Title: DUF5642 domain-containing protein (MSMEG_5452), Mycolicibacterium smegmatis

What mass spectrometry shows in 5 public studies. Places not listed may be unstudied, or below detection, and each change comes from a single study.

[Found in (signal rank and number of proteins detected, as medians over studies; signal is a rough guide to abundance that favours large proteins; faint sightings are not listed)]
cultured cells [rank 1500 of 3600 (5 studies, 670 to 1700)]

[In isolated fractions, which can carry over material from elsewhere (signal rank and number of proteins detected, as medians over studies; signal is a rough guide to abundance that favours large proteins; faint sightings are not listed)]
cultured cells, ribosomes [rank 470 of 3100 (1 study)]

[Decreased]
Mycolicibacterium smegmatis MC2 155 cultures grown in 7H9 medium | heat shock 45 °C for 3 h vs 37 °C, wild type | 1.8x (n=3)